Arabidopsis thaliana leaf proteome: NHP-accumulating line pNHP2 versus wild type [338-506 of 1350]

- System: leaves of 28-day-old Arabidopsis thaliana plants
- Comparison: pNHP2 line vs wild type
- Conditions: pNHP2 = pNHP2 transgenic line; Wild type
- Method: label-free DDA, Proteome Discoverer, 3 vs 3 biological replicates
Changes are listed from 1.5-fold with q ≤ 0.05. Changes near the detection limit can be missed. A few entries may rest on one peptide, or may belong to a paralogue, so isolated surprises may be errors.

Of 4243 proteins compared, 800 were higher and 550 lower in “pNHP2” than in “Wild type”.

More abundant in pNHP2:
- ATP synthase subunit c, chloroplastic (atpH) [P56760]	4.3-fold, 3/3 agree
- External alternative NAD(P)H-ubiquinone oxidoreductase B2, mitochondrial (NDB2) [Q94BV7]	4.2-fold, 3/3 agree
- Hypersensitive-induced response protein 1 (HIR1) [Q9FM19]	4.2-fold, 3/3 agree
- Heat shock 70 kDa protein BIP3 (BIP3) [Q8H1B3]	4.1-fold, 3/3 agree
- Probable disease resistance protein At5g45510 (At5g45510) [Q8VZC7]	4.1-fold, 3/3 agree
- Probable pectinesterase/pectinesterase inhibitor 61 (PME61) [Q9FK05]	4.1-fold, 3/3 agree
- ABC1 family protein (At5g24810) [AT5G24810]	4.1-fold, 3/3 agree
- Probable glucan endo-1,3-beta-glucosidase BG3 (BG3) [F4J270]	4-fold, 3/3 agree
- RNA-directed DNA polymerase (Reverse transcriptase)-related family protein (At1g43730) [AT1G43730]	4-fold, 3/3 agree
- Translation initiation factor eIF2B subunit beta (At3g07300) [AT3G07300]	4-fold, 3/3 agree
- Glucan endo-1,3-beta-glucosidase 4 (At3g13560) [Q94CD8]	4-fold, 3/3 agree
- CDK5RAP3 protein homolog (At5g06830) [Q9FG23]	4-fold, 3/3 agree
- Peroxidase 34 (PER34) [Q9SMU8]	4-fold, 3/3 agree
- Wall-associated receptor kinase 1 (WAK1) [Q39191]	4-fold, 3/3 agree
- Protein C2-DOMAIN ABA-RELATED 10 (CAR10) [Q9ZVF1]	4-fold, 3/3 agree
- Prolyl 4-hydroxylase 5 (P4H5) [Q24JN5]	3.9-fold, 3/3 agree
- Endochitinase At2g43620 (At2g43620) [O22841]	3.9-fold, 3/3 agree
- Cysteine protease RD19A (RD19A) [P43296]	3.9-fold, 3/3 agree
- Carboxyl-terminal-processing peptidase 2, chloroplastic (CTPA2) [O23614]	3.9-fold, 3/3 agree
- CLP protease regulatory subunit CLPX1, mitochondrial (CLPX1) [Q9FK07]	3.9-fold, 3/3 agree
- THO complex subunit 4D (ALY4) [Q6NQ72]	3.9-fold, 3/3 agree
- Thioredoxin H2 (TRX2) [Q38879]	3.9-fold, 3/3 agree
- Peroxidase 37 (PER37) [Q9LDN9]	3.8-fold, 3/3 agree
- Calcium-binding EF hand family protein (At1g20760) [AT1G20760]	3.8-fold, 3/3 agree
- Eukaryotic translation initiation factor isoform 4G-2 (EIF(ISO)4G2) [O82233]	3.7-fold, 3/3 agree
- Cysteine-rich receptor-like protein kinase 14 (CRK14) [Q8H199]	3.7-fold, 3/3 agree
- Calcium-dependent protein kinase 5 (CPK5) [Q38871]	3.7-fold, 3/3 agree
- Superoxide dismutase [Cu-Zn] 2, chloroplastic (CSD2) [O78310]	3.6-fold, 3/3 agree
- Tetratricopeptide repeat (TPR)-like superfamily protein (At5g28740) [AT5G28740]	3.6-fold, 3/3 agree
- Pre-mRNA cleavage factor Im 25 kDa subunit 2 (CFIS2) [Q8GXS3]	3.6-fold, 3/3 agree
- Exocyst complex component SEC5B (SEC5B) [F4HWE6]	3.6-fold, 3/3 agree
- Probable folate-biopterin transporter 5 (At5g25040) [F4KIL8]	3.6-fold, 3/3 agree
- Wall-associated receptor kinase 3 (WAK3) [Q9LMN8]	3.5-fold, 3/3 agree
- Haloacid dehalogenase-like hydrolase (HAD) superfamily protein (At2g41250) [AT2G41250]	3.5-fold, 3/3 agree
- Protein HYPER-SENSITIVITY-RELATED 4 (HSR4) [Q8VZG2]	3.5-fold, 3/3 agree
- Pectinesterase inhibitor 11 (PMEI11) [Q9STY5]	3.5-fold, 3/3 agree
- Glutamine synthetase cytosolic isozyme 1-1 (GLN1-1) [Q56WN1]	3.5-fold, 3/3 agree
- Leucine-rich repeat receptor-like serine/threonine/tyrosine-protein kinase SOBIR1 (SOBIR1) [Q9SKB2]	3.5-fold, 3/3 agree
- Carboxylesterase SOBER1 (SOBER1) [Q84WK4]	3.5-fold, 3/3 agree
- Ubiquitin C-terminal hydrolase 13 (UBP13) [Q84WU2]	3.5-fold, 3/3 agree
- Ubiquitin C-terminal hydrolase 12 (UBP12) [Q9FPT1]	3.5-fold, 3/3 agree
- Wall-associated receptor kinase 2 (WAK2) [Q9LMP1]	3.4-fold, 3/3 agree
- Probable choline kinase 1 (CK1) [Q9M9H6]	3.4-fold, 3/3 agree
- Calnexin homolog 2 (At5g07340) [Q38798]	3.4-fold, 3/3 agree
- Cytochrome c oxidase subunit 5b-1, mitochondrial (COX5B-1) [Q9LW15]	3.4-fold, 3/3 agree
- Receptor-like protein 34 (RLP34) [Q9SRL2]	3.4-fold, 3/3 agree
- Mitochondrial uncoupling protein 5 (PUMP5) [Q9SJY5]	3.4-fold, 3/3 agree
- Sucrose transport protein SUC1 (SUC1) [Q39232]	3.4-fold, 3/3 agree
- CRL1 (At2g33590) [AT2G33590]	3.4-fold, 3/3 agree
- Importin beta-like SAD2 homolog (At3g59020) [F4J738]	3.4-fold, 3/3 agree
- Cytochrome P450 71A22 (CYP71A22) [Q9STL1]	3.4-fold, 3/3 agree
- Mitogen-activated protein kinase 3 (MPK3) [Q39023]	3.3-fold, 3/3 agree
- Peroxisomal and mitochondrial division factor 2 (PMD2) [Q9SHJ6]	3.3-fold, 3/3 agree
- Alkaline/neutral invertase CINV1 (CINV1) [Q9LQF2]	3.3-fold, 3/3 agree
- ABC transporter C family member 1 (ABCC1) [Q9C8G9]	3.3-fold, 3/3 agree
- Calmodulin-like protein 12 (CML12) [P25071]	3.3-fold, 3/3 agree
- Heat shock protein 90-6, mitochondrial (HSP90-6) [F4JFN3]	3.3-fold, 3/3 agree
- Protein disulfide isomerase-like 1-2 (PDIL1-2) [Q9SRG3]	3.3-fold, 3/3 agree
- Probable pectinesterase/pectinesterase inhibitor 12 (PME12) [O48711]	3.3-fold, 3/3 agree
- Protein transport protein Sec61 subunit beta (At2g45070) [P38389]	3.3-fold, 3/3 agree
- TOM1-like protein 1 (TOL1) [Q9LFL3]	3.3-fold, 3/3 agree
- Cysteine-rich receptor-like protein kinase 11 (CRK11) [Q9ZP16]	3.2-fold, 3/3 agree
- Cysteine-rich receptor-like protein kinase 7 (CRK7) [Q8L7G3]	3.2-fold, 3/3 agree
- E3 ubiquitin-protein ligase RGLG4 (RGLG4) [Q9SAL0]	3.2-fold, 3/3 agree
- Cysteine-rich repeat secretory protein 55 (CRRSP55) [Q9LV60]	3.2-fold, 3/3 agree
- Glutathione S-transferase family protein (At4g19880) [AT4G19880]	3.2-fold, 3/3 agree
- Calcium-transporting ATPase 1 (ACA1) [Q37145]	3.2-fold, 3/3 agree
- Cathepsin B-like protease 3 (CATHB3) [Q94K85]	3.2-fold, 3/3 agree
- ATP-dependent zinc metalloprotease FTSH 12, chloroplastic (FTSH12) [Q9SAJ3]	3.2-fold, 3/3 agree
- Probable fructokinase-7 (At5g51830) [Q9FLH8]	3.2-fold, 3/3 agree
- Putative cysteine-rich receptor-like protein kinase 9 (CRK9) [O65469]	3.2-fold, 3/3 agree
- At4g34150 (At4g34150) [AT4G34150]	3.1-fold, 3/3 agree
- Alcohol dehydrogenase-like 4 (At1g64710) [Q8VZ49]	3.1-fold, 3/3 agree
- Leucine-rich repeat (LRR) family protein (At1g33610) [AT1G33610]	3.1-fold, 3/3 agree
- Wall-associated receptor kinase-like 9 (WAKL9) [Q9C9L5]	3.1-fold, 3/3 agree
- Malonyl-CoA decarboxylase family protein (At4g04320) [AT4G04320]	3.1-fold, 3/3 agree
- Callose synthase 10 (CALS10) [Q9SJM0]	3.1-fold, 3/3 agree
- AT5G62720	3.1-fold, 3/3 agree
- Dirigent protein 20 (DIR20) [Q9C891]	3.1-fold, 3/3 agree
- Glutathione S-transferase F2 (GSTF2) [P46422]	3.1-fold, 3/3 agree
- Probable cysteine protease RD21B (RD21B) [Q9FMH8]	3.1-fold, 3/3 agree
- Germin-like protein subfamily 2 member 1 (GLP4) [P94014]	3.1-fold, 3/3 agree
- Hydroxyproline O-arabinosyltransferase 1 (HPAT1) [Q8W4E6]	3.1-fold, 3/3 agree
- PHD finger protein ALFIN-LIKE 3 (AL3) [Q9M2B4]	3-fold, 3/3 agree

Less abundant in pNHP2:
- Tetraspanin-3 (TET3) [Q9M1E7]	2.2-fold, 3/3 agree
- 5'-adenylylsulfate reductase 1, chloroplastic (APR1) [P92979]	2.2-fold, 3/3 agree
- Non-specific lipid-transfer protein 7 (LTP7) [Q9ZUK6]	2.2-fold, 3/3 agree
- BTB/POZ domain-containing protein SR1IP1 (SR1IP1) [Q66GP0]	2.2-fold, 3/3 agree
- ARM repeat superfamily protein (At5g14790) [AT5G14790]	2.2-fold, 3/3 agree
- Defensin-like protein 197 (ATTI6) [O22869]	2.2-fold, 3/3 agree
- Nodulin-related protein 2 (At1g13930) [Q9XI93]	2.2-fold, 3/3 agree
- Rho termination factor (At4g18740) [AT4G18740]	2.2-fold, 3/3 agree
- Glycosyl hydrolase family 81 protein (At5g15870) [AT5G15870]	2.2-fold, 3/3 agree
- Beta-galactosidase 8 (BGAL8) [Q9SCV4]	2.2-fold, 3/3 agree
- Asparagine synthetase [glutamine-hydrolyzing] 2 (ASN2) [Q9LV77]	2.2-fold, 3/3 agree
- Phosphoethanolamine N-methyltransferase 2 (NMT2) [Q944H0]	2.2-fold, 3/3 agree
- Photosynthetic NDH subunit of subcomplex B 3, chloroplastic (PNSB3) [Q9LU21]	2.2-fold, 3/3 agree
- Tetratricopeptide repeat domain-containing protein PYG7, chloroplastic (PYG7) [B9DHG0]	2.1-fold, 3/3 agree
- Acid beta-fructofuranosidase 3, vacuolar (BFRUCT3) [Q43348]	2.1-fold, 3/3 agree
- CYP706A5 (At4g12310) [AT4G12310]	2.1-fold, 3/3 agree
- Methylesterase 3 (MES3) [O80477]	2.1-fold, 3/3 agree
- Isoflavone reductase homolog P3 (At1g75280) [P52577]	2.1-fold, 3/3 agree
- Structural maintenance of chromosomes protein 3 (SMC3) [Q56YN8]	2.1-fold, 3/3 agree
- S-sulfo-L-cysteine synthase (O-acetyl-L-serine-dependent), chloroplastic (CS26) [O22682]	2.1-fold, 3/3 agree
- 3-ketoacyl-CoA thiolase 5, peroxisomal (KAT5) [Q570C8]	2.1-fold, 3/3 agree
- 4-hydroxy-3-methylbut-2-enyl diphosphate reductase, chloroplastic (ISPH) [Q94B35]	2.1-fold, 3/3 agree
- Mitochondrial transcription termination factor family protein (At4g09620) [AT4G09620]	2.1-fold, 3/3 agree
- Pentatricopeptide repeat-containing protein At1g01970 (At1g01970) [Q9LPC4]	2.1-fold, 3/3 agree
- Probable nicotianamine synthase 4 (NAS4) [Q9C7X5]	2.1-fold, 3/3 agree
- Expressed protein (At2g05310) [AT2G05310]	2.1-fold, 3/3 agree
- Methylthioalkylmalate synthase 1, chloroplastic (MAM1) [Q9FG67]	2.1-fold, 3/3 agree
- Tetratricopeptide repeat (TPR)-like superfamily protein (At1g78915) [AT1G78915]	2.1-fold, 3/3 agree
- AT5G37360	2.1-fold, 3/3 agree
- Uncharacterized protein At2g30720 (At2g30720) [AT2G30720]	2.1-fold, 3/3 agree
- Probable peroxygenase 3 (PXG3) [O22788]	2.1-fold, 2/2 agree
- Putative elongation factor TypA-like SVR3, chloroplastic (SVR3) [F4K410]	2-fold, 3/3 agree
- Xyloglucan endotransglucosylase/hydrolase protein 4 (XTH4) [Q39099]	2-fold, 3/3 agree
- 3-ketoacyl-CoA synthase 6 (CUT1) [Q9XF43]	2-fold, 3/3 agree
- Non-specific lipid transfer protein GPI-anchored 11 (LTPG11) [Q9ZQI8]	2-fold, 3/3 agree
- Bifunctional aspartokinase/homoserine dehydrogenase 2, chloroplastic (AKHSDH2) [O81852]	2-fold, 3/3 agree
- Fe-S cluster assembly factor HCF101, chloroplastic (HCF101) [Q6STH5]	2-fold, 3/3 agree
- 1-acyl-sn-glycerol-3-phosphate acyltransferase (At1g64355) [AT1G64355]	2-fold, 3/3 agree
- Fasciclin-like arabinogalactan protein 2 (FLA2) [Q9SU13]	2-fold, 3/3 agree
- Phenylalanine ammonia-lyase 2 (PAL2) [P45724]	2-fold, 3/3 agree
- Serine/threonine-protein kinase STN8, chloroplastic (STN8) [Q9LZV4]	2-fold, 3/3 agree
- Methionine aminopeptidase 1D, chloroplastic/mitochondrial (MAP1D) [Q9FV50]	2-fold, 3/3 agree
- ATP synthase subunit a, chloroplastic (atpI) [P56758]	2-fold, 3/3 agree
- Photosynthetic NDH subunit of lumenal location 3, chloroplastic (PNSL3) [Q9SGH4]	2-fold, 3/3 agree
- Pyridoxal reductase, chloroplastic (PLR1) [Q56Y42]	2-fold, 3/3 agree
- Protein SUPPRESSOR OF QUENCHING 1, chloroplastic (SOQ1) [Q8VZ10]	2-fold, 3/3 agree
- Aminopeptidase P2 (APP2) [Q8RY11]	2-fold, 3/3 agree
- Transmembrane protein (At5g52420) [AT5G52420]	2-fold, 3/3 agree
- Cinnamyl alcohol dehydrogenase 7 (CAD7) [Q02971]	2-fold, 3/3 agree
- AT3G15480	2-fold, 2/2 agree
- Pyruvate dehydrogenase E1 component subunit alpha-3, chloroplastic (PDH-E1 ALPHA) [O24457]	2-fold, 3/3 agree
- Subtilisin-like protease SBT4.1 (SBT4.1) [F4IG09]	2-fold, 3/3 agree
- U-box domain-containing protein 26 (PUB26) [Q9FXA4]	2-fold, 3/3 agree
- Protein tesmin/TSO1-like CXC 7 (TCX7) [F4JY84]	2-fold, 3/3 agree
- Probable galactinol--sucrose galactosyltransferase 6 (RFS6) [Q8RX87]	2-fold, 3/3 agree
- Heavy metal-associated isoprenylated plant protein 7 (HIPP07) [Q9C5D3]	2-fold, 2/2 agree
- Pectin acetylesterase 12 (PAE12) [Q9SFF6]	2-fold, 3/3 agree
- Pullulanase 1, chloroplastic (PU1) [Q8GTR4]	2-fold, 3/3 agree
- Non-lysosomal glucosylceramidase (AT4G10060)	2-fold, 3/3 agree
- Acetolactate synthase small subunit 2, chloroplastic (AHASS2) [Q9FFF4]	1.9-fold, 3/3 agree
- Amine oxidase [copper-containing] zeta, peroxisomal (CuAOzeta) [Q8L866]	1.9-fold, 3/3 agree
- Protein CURVATURE THYLAKOID 1A, chloroplastic (CURT1A) [O04616]	1.9-fold, 3/3 agree
- 2-oxoglutarate (2OG) and Fe(II)-dependent oxygenase superfamily protein (At3g19000) [AT3G19000]	1.9-fold, 3/3 agree
- Beta-galactosidase 2 (BGAL2) [Q9LFA6]	1.9-fold, 3/3 agree
- Calcium-transporting ATPase 8, plasma membrane-type (ACA8) [Q9LF79]	1.9-fold, 3/3 agree
- AT3G19900 protein (At3g19900) [AT3G19900]	1.9-fold, 3/3 agree
- Threonine dehydratase biosynthetic, chloroplastic (OMR1) [Q9ZSS6]	1.9-fold, 3/3 agree
- 2-dehydro-3-deoxyphosphooctonate aldolase 1 (KDSA1) [Q9AV97]	1.9-fold, 3/3 agree
- Cellulose synthase A catalytic subunit 1 [UDP-forming] (CESA1) [O48946]	1.9-fold, 3/3 agree
- Tetratricopeptide repeat (TPR)-like superfamily protein (At2g47440) [AT2G47440]	1.9-fold, 3/3 agree
- Delta-1-pyrroline-5-carboxylate synthase A (P5CSA) [P54887]	1.9-fold, 3/3 agree
- Phosphomethylpyrimidine synthase, chloroplastic (THIC) [O82392]	1.9-fold, 3/3 agree
- Glutathione S-transferase DHAR1, mitochondrial (DHAR1) [Q9FWR4]	1.9-fold, 3/3 agree
- Phenylalanine ammonia-lyase 1 (PAL1) [P35510]	1.9-fold, 3/3 agree
- ABC transporter B family member 29, chloroplastic (ABCB29) [Q9LZB8]	1.9-fold, 3/3 agree
- Small ribosomal subunit protein uS11c (rps11) [P56802]	1.9-fold, 3/3 agree
- CBBY-like protein (CBBY) [Q94K71]	1.9-fold, 3/3 agree
- At3g22210 (At3g22210) [AT3G22210]	1.9-fold, 3/3 agree
- Subtilisin-like protease SBT1.4 (SBT1.4) [Q9LVJ1]	1.9-fold, 3/3 agree
- AT3G63160	1.9-fold, 3/3 agree
- Plant invertase/pectin methylesterase inhibitor superfamily protein (At3g62820) [AT3G62820]	1.9-fold, 3/3 agree
- NADPH-dependent alkenal/one oxidoreductase, chloroplastic (AOR) [Q9ZUC1]	1.9-fold, 3/3 agree
- Calvin cycle protein CP12-2, chloroplastic (CP12-2) [Q9LZP9]	1.9-fold, 3/3 agree
- Inosine triphosphate pyrophosphatase (At4g13720) [Q8L968]	1.9-fold, 3/3 agree
- Protein CHLORORESPIRATORY REDUCTION 6, chloroplastic (CRR6) [O82258]	1.9-fold, 3/3 agree